**Caenorhabditis elegans lsm-8 (U6 snRNA-associated Sm-like protein LSm8)**

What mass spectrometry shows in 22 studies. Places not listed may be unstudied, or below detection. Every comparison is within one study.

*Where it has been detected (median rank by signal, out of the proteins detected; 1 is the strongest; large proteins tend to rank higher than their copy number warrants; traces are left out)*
* gonad — no. 960 of 2500 (1 study)
* whole animal — no. 920 of 2200 (3 studies, 87 to 3000)
* embryo — no. 930 of 1900 (1 study)
* whole body — no. 1500 of 4900 (4 studies, 910 to 1800)
* whole organism — no. 1900 of 4100 (6 studies, 1000 to 3400)
* young adult — no. 2100 of 4900 (3 studies, 390 to 3200)
* dauer larva — no. 2000 of 3100 (1 study)

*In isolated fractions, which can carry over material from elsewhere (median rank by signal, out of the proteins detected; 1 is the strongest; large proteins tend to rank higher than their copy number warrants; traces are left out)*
* whole-animal lysate, soluble fraction — no. 1000 of 4000 (1 study)

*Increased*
* day 6 vs day 0, wild type [insoluble protein aggregates from Caenorhabditis elegans]: quantified only in wt D6 (n=3)
* day 5 vs day 1 of adulthood, wild type [whole adult C. elegans worms]: 2.2× (n=4)
* day 15 vs day 1 of adulthood, wild type [whole adult C. elegans worms]: 1.6× (n=4)

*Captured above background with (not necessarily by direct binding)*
* GFP-CMTR-1 pull-down vs control beads [anti-GFP nanobody pull-downs from embryo extracts of C. elegans expressing GFP-3xFLAG-CMTR-1]: quantified only in GFP-CMTR-1 IP (n=4)
* UV-crosslinked vs non-crosslinked oligo(dT) capture, vhl-1(ok161) mutant [oligo(dT) pull-downs from young adult vhl-1(ok161) mutant Caenorhabditis elegans worms]: quantified only in vhl-1 crosslinked (n=2)

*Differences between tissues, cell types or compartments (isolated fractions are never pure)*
* gonad vs intestine, single-worm tissue [Caenorhabditis elegans]: 7.1× higher (n=6)
* gonad vs intestine, tissue pooled from five worms [Caenorhabditis elegans]: 3.9× higher (n=4)